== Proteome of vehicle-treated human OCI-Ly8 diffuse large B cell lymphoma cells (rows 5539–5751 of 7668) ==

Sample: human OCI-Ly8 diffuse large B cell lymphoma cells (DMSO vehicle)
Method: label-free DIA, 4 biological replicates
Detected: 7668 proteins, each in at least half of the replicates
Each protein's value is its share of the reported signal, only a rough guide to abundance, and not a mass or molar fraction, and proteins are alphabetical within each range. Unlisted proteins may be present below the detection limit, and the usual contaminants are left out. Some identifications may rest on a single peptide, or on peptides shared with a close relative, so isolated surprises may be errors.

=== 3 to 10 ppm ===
AAK1, AP2-associated protein kinase 1 [Q2M2I8]
ABCA1, Phospholipid-transporting ATPase ABCA1 [O95477]
ABHD17B/ABHD17A, Alpha/beta hydrolase domain-containing protein 17B [Q5VST6]
ACOX1, Peroxisomal acyl-coenzyme A oxidase 1 [Q15067]
ACTR3B, Actin-related protein 3B [Q9P1U1]
ADNP2, Activity-dependent neuroprotector homeobox protein 2 [Q6IQ32]
AGPAT5, 1-acyl-sn-glycerol-3-phosphate acyltransferase epsilon [Q9NUQ2]
ALAS1, 5-aminolevulinate synthase, non-specific, mitochondrial [P13196]
ALCAM, CD166 antigen [Q13740]
ALKBH8, tRNA (carboxymethyluridine(34)-5-O)-methyltransferase ALKBH8 [Q96BT7]
AMBRA1, Activating molecule in BECN1-regulated autophagy protein 1 [Q9C0C7]
ANKRD11, Ankyrin repeat domain-containing protein 11 [Q6UB99]
ARHGAP24, Rho GTPase-activating protein 24 [Q8N264]
ARHGAP9, Rho GTPase-activating protein 9 [Q9BRR9]
ASAH1, Acid ceramidase [Q13510]
BACC1, BPTF-associated chromatin complex component 1 [Q8IXM2]
BCL9, B-cell CLL/lymphoma 9 protein [O00512]
BIRC2, Baculoviral IAP repeat-containing protein 2 [Q13490]
BMP3, Bone morphogenetic protein 3 [P12645]
BRD7, Bromodomain-containing protein 7 [Q9NPI1]
BRIP1, Fanconi anemia group J protein [Q9BX63]
BRPF1, Peregrin [P55201]
C19orf47, Uncharacterized protein C19orf47 [Q8N9M1]
C3, Complement C3 [P01024]
C5orf24, UPF0461 protein C5orf24 [Q7Z6I8]
CBX4, E3 SUMO-protein ligase CBX4 [O00257]
CENPI, Centromere protein I [Q92674]
CENPL, Centromere protein L [Q8N0S6]
CEP350, Centrosome-associated protein 350 [Q5VT06]
CEP44, Centrosomal protein of 44 kDa [Q9C0F1]
CEP63, Centrosomal protein of 63 kDa [Q96MT8]
CNNM4, Metal transporter CNNM4 [Q6P4Q7]
CNOT6/CNOT6L, CCR4-NOT transcription complex subunit 6 [Q9ULM6]
CNOT7, CCR4-NOT transcription complex subunit 7 [Q9UIV1]
CWC25, Pre-mRNA-splicing factor CWC25 homolog [Q9NXE8]
CYLD, Ubiquitin carboxyl-terminal hydrolase CYLD [Q9NQC7]
CYTIP, Cytohesin-interacting protein [O60759]
DENND10/DENND10P1, DENN domain-containing protein 10 [Q8TCE6]
DENND4C, DENN domain-containing protein 4C [Q5VZ89]
DEPDC5, GATOR1 complex protein DEPDC5 [O75140]
DNAJB14, DnaJ homolog subfamily B member 14 [Q8TBM8]
DNAJC17, DnaJ homolog subfamily C member 17 [Q9NVM6]
DOCK6, Dedicator of cytokinesis protein 6 [Q96HP0]
DPCD, Protein DPCD [Q9BVM2]
DROSHA, Ribonuclease 3 [Q9NRR4]
ENOSF1, Mitochondrial enolase superfamily member 1 [Q7L5Y1]
ERICH1, Glutamate-rich protein 1 [Q86X53]
ERICH5, Glutamate-rich protein 5 [Q6P6B1]
EXO1, Exonuclease 1 [Q9UQ84]
FAM117B, Protein FAM117B [Q6P1L5]
FAM120B, Constitutive coactivator of peroxisome proliferator-activated receptor gamma [Q96EK7]
FAM20B, Glycosaminoglycan xylosylkinase [O75063]
FAM76A, Protein FAM76A [Q8TAV0]
FBRSL1, Fibrosin-1-like protein [Q9HCM7]
FBXO33, F-box only protein 33 [Q7Z6M2]
FBXO38, F-box only protein 38 [Q6PIJ6]
FKRP, Ribitol 5-phosphate transferase FKRP [Q9H9S5]
FOXP4, Forkhead box protein P4 [Q8IVH2]
FOXRED2, FAD-dependent oxidoreductase domain-containing protein 2 [Q8IWF2]
GCSH, Glycine cleavage system H protein, mitochondrial [P23434]
GDAP1, Ganglioside-induced differentiation-associated protein 1 [Q8TB36]
GID8, Glucose-induced degradation protein 8 homolog [Q9NWU2]
GLRX2, Glutaredoxin-2, mitochondrial [Q9NS18]
GMEB1, Glucocorticoid modulatory element-binding protein 1 [Q9Y692]
GMEB2, Glucocorticoid modulatory element-binding protein 2 [Q9UKD1]
GON7, EKC/KEOPS complex subunit GON7 [Q9BXV9]
GPM6A, Neuronal membrane glycoprotein M6-a [P51674]
GTPBP2, GTP-binding protein 2 [Q9BX10]
GTPBP6, Putative GTP-binding protein 6 [O43824]
H2BC14, Histone H2B type 1-M [Q99879]
HCFC2, Host cell factor 2 [Q9Y5Z7]
HERPUD1, Homocysteine-responsive endoplasmic reticulum-resident ubiquitin-like domain member 1 protein [Q15011]
HLA-DMA, HLA class II histocompatibility antigen, DM alpha chain [P28067]
HLA-DOB, HLA class II histocompatibility antigen, DO beta chain [P13765]
HMCES, Abasic site processing protein HMCES [Q96FZ2]
ICE2, Little elongation complex subunit 2 [Q659A1]
IFRD2, Interferon-related developmental regulator 2 [Q12894]
IFT74, Intraflagellar transport protein 74 homolog [Q96LB3]
ILRUN, Protein ILRUN [Q9H6K1]
INPP5K, Inositol polyphosphate 5-phosphatase K [Q9BT40]
INTS15, Integrator complex subunit 15 [Q96N11]
IP6K1, Inositol hexakisphosphate kinase 1 [Q92551]
IPO13, Importin-13 [O94829]
KANSL1, KAT8 regulatory NSL complex subunit 1 [Q7Z3B3]
KBTBD8, Kelch repeat and BTB domain-containing protein 8 [Q8NFY9]
KDM2B, Lysine-specific demethylase 2B [Q8NHM5]
KDM3A, Lysine-specific demethylase 3A [Q9Y4C1]
KDSR, 3-ketodihydrosphingosine reductase [Q06136]
KIF18A, Kinesin-like protein KIF18A [Q8NI77]
KIF3A/KIF17, Kinesin-like protein KIF3A [Q9Y496]
KIF3B, Kinesin-like protein KIF3B [O15066]
KMO, Kynurenine 3-monooxygenase [O15229]
KYNU, Kynureninase [Q16719]
LGR4, Leucine-rich repeat-containing G-protein coupled receptor 4 [Q9BXB1]
LLGL1, Lethal(2) giant larvae protein homolog 1 [Q15334]
LMBRD2, G-protein coupled receptor-associated protein LMBRD2 [Q68DH5]
LRCH4, Leucine-rich repeat and calponin homology domain-containing protein 4 [O75427]
LRRC20, Leucine-rich repeat-containing protein 20 [Q8TCA0]
LSM11, U7 snRNA-associated Sm-like protein LSm11 [P83369]
LYZ, Lysozyme C [P61626]
MAP2K5, Dual specificity mitogen-activated protein kinase kinase 5 [Q13163]
MED11, Mediator of RNA polymerase II transcription subunit 11 [Q9P086]
MED19, Mediator of RNA polymerase II transcription subunit 19 [A0JLT2]
MED25, Mediator of RNA polymerase II transcription subunit 25 [Q71SY5]
MELK, Maternal embryonic leucine zipper kinase [Q14680]
MET, Hepatocyte growth factor receptor [P08581]
METTL9, Protein-L-histidine N-pros-methyltransferase [Q9H1A3]
MFSD11, UNC93-like protein MFSD11 [O43934]
MGAT1, Alpha-1,3-mannosyl-glycoprotein 2-beta-N-acetylglucosaminyltransferase [P26572]
MGAT5, Alpha-1,6-mannosylglycoprotein 6-beta-N-acetylglucosaminyltransferase A [Q09328]
MKLN1, Muskelin [Q9UL63]
MNT, Max-binding protein MNT [Q99583]
MT-ND2, NADH-ubiquinone oxidoreductase chain 2 [P03891]
MTFMT, Methionyl-tRNA formyltransferase, mitochondrial [Q96DP5]
MTG2, Mitochondrial ribosome-associated GTPase 2 [Q9H4K7]
MTMR3, Phosphatidylinositol-3,5-bisphosphate 3-phosphatase MTMR3 [Q13615]
MTNAP1, Mitochondrial nucleoid-associated protein 1 [Q9BSJ5]
NANP, N-acylneuraminate-9-phosphatase [Q8TBE9]
NAT14, Probable N-acetyltransferase 14 [Q8WUY8]
NDUFB8, NADH dehydrogenase [ubiquinone] 1 beta subcomplex subunit 8, mitochondrial [O95169]
NEDD4, E3 ubiquitin-protein ligase NEDD4 [P46934]
NF1, Neurofibromin [P21359]
NR2C1, Nuclear receptor subfamily 2 group C member 1 [P13056]
NRBF2, Nuclear receptor-binding factor 2 [Q96F24]
NSD1, Histone-lysine N-methyltransferase, H3 lysine-36 specific [Q96L73]
NSL1, Kinetochore-associated protein NSL1 homolog [Q96IY1]
NUDT14, Uridine diphosphate glucose pyrophosphatase NUDT14 [O95848]
OCRL, Inositol polyphosphate 5-phosphatase OCRL [Q01968]
OMA1, Metalloendopeptidase OMA1, mitochondrial [Q96E52]
OSGEPL1, tRNA N6-adenosine threonylcarbamoyltransferase, mitochondrial [Q9H4B0]
PARP16, Protein mono-ADP-ribosyltransferase PARP16 [Q8N5Y8]
PCCA, Propionyl-CoA carboxylase alpha chain, mitochondrial [P05165]
PCCB, Propionyl-CoA carboxylase beta chain, mitochondrial [P05166]
PDCD2, Programmed cell death protein 2 [Q16342]
PDE3B, cGMP-inhibited 3',5'-cyclic phosphodiesterase 3B [Q13370]
PDE4DIP, Myomegalin [Q5VU43]
PEDS1, Plasmanylethanolamine desaturase 1 [A5PLL7]
PEX19, Peroxisomal biogenesis factor 19 [P40855]
PHF12, PHD finger protein 12 [Q96QT6]
PNKP, Bifunctional polynucleotide phosphatase/kinase [Q96T60]
POC1B, POC1 centriolar protein homolog B [Q8TC44]
POLH, DNA polymerase eta [Q9Y253]
POT1, Protection of telomeres protein 1 [Q9NUX5]
PRDM2, PR domain zinc finger protein 2 [Q13029]
PRMT6, Protein arginine N-methyltransferase 6 [Q96LA8]
RAB27A, Ras-related protein Rab-27A [P51159]
RAB39B, Ras-related protein Rab-39B [Q96DA2]
RADX, RPA-related protein RADX [Q6NSI4]
RANBP10, Ran-binding protein 10 [Q6VN20]
RAPGEF2, Rap guanine nucleotide exchange factor 2 [Q9Y4G8]
RAVER2, Ribonucleoprotein PTB-binding 2 [Q9HCJ3]
RBM47, RNA-binding protein 47 [A0AV96]
RC3H1/RC3H2, Roquin-1 [Q5TC82]
RNPC3, RNA-binding region-containing protein 3 [Q96LT9]
RPAP2, Putative RNA polymerase II subunit B1 CTD phosphatase RPAP2 [Q8IXW5]
S1PR2, Sphingosine 1-phosphate receptor 2 [O95136]
SASS6, Spindle assembly abnormal protein 6 homolog [Q6UVJ0]
SCRN2, Secernin-2 [Q96FV2]
SERPINB8/SERPINB6, Serpin B8 [P50452]
SETD1A, Histone-lysine N-methyltransferase SETD1A [O15047]
SETDB2, Histone-lysine N-methyltransferase SETDB2 [Q96T68]
SGO2, Shugoshin 2 [Q562F6]
SGTB, Small glutamine-rich tetratricopeptide repeat-containing protein beta [Q96EQ0]
SIK2, Serine/threonine-protein kinase SIK2 [Q9H0K1]
SLC15A4, Solute carrier family 15 member 4 [Q8N697]
SLC25A46, Mitochondrial outer membrane protein SLC25A46 [Q96AG3]
SLC30A6, Zinc transporter 6 [Q6NXT4]
SLC35A4, SLC35A4 upstream open reading frame protein [L0R6Q1]
SLF2, SMC5-SMC6 complex localization factor protein 2 [Q8IX21]
SMG6, Telomerase-binding protein EST1A [Q86US8]
SMG8, Nonsense-mediated mRNA decay factor SMG8 [Q8ND04]
SPPL2B, Signal peptide peptidase-like 2B [Q8TCT7]
SRBD1, S1 RNA-binding domain-containing protein 1 [Q8N5C6]
SRD5A3, Polyprenal reductase [Q9H8P0]
STK3, Serine/threonine-protein kinase 3 [Q13188]
SURF2, Surfeit locus protein 2 [Q15527]
TATDN3, Deoxyribonuclease TATDN3 [Q17R31]
TBC1D10C, Carabin [Q8IV04]
TBPL1, TATA box-binding protein-like 1 [P62380]
TCF20, Transcription factor 20 [Q9UGU0]
TECPR1, Tectonin beta-propeller repeat-containing protein 1 [Q7Z6L1]
TM7SF3, Transmembrane 7 superfamily member 3 [Q9NS93]
TMED1, Transmembrane emp24 domain-containing protein 1 [Q13445]
TMEM186, Transmembrane protein 186 [Q96B77]
TMEM223, Transmembrane protein 223 [A0PJW6]
TMEM35B, Transmembrane protein 35B [Q8NCS4]
TMEM63C, Osmosensitive cation channel TMEM63C [Q9P1W3]
TMEM87B, Transmembrane protein 87B [Q96K49]
TNRC6B, Trinucleotide repeat-containing gene 6B protein [Q9UPQ9]
TP53BP2, Apoptosis-stimulating of p53 protein 2 [Q13625]
TREX1, Three-prime repair exonuclease 1 [Q9NSU2]
TRIM13, E3 ubiquitin-protein ligase TRIM13 [O60858]
TRIM14, Tripartite motif-containing protein 14 [Q14142]
TSEN54, tRNA-splicing endonuclease subunit Sen54 [Q7Z6J9]
TSPAN33, Tetraspanin-33 [Q86UF1]
TSR3, 18S rRNA aminocarboxypropyltransferase [Q9UJK0]
TTC33, Tetratricopeptide repeat protein 33 [Q6PID6]
TUBAL3, Tubulin alpha chain-like 3 [A6NHL2]
TWNK, Twinkle mtDNA helicase [Q96RR1]
UBN1, Ubinuclein-1 [Q9NPG3]
UBTD2, Ubiquitin domain-containing protein 2 [Q8WUN7]
VAMP3, Vesicle-associated membrane protein 3 [Q15836]
VOPP1, WW domain binding protein VOPP1 [Q96AW1]
VPS28, Vacuolar protein sorting-associated protein 28 homolog [Q9UK41]
WDR24, GATOR2 complex protein WDR24 [Q96S15]
WDSUB1, WD repeat, SAM and U-box domain-containing protein 1 [Q8N9V3]
ZCCHC17, Zinc finger CCHC domain-containing protein 17 [Q9NP64]
ZCCHC7, Zinc finger CCHC domain-containing protein 7 [Q8N3Z6]
ZNF639, Zinc finger protein 639 [Q9UID6]
ZNF644, Zinc finger protein 644 [Q9H582]
ZNF654, Zinc finger protein 654 [Q8IZM8]
ZNF830, Zinc finger protein 830 [Q96NB3]
ZWILCH, Protein zwilch homolog [Q9H900]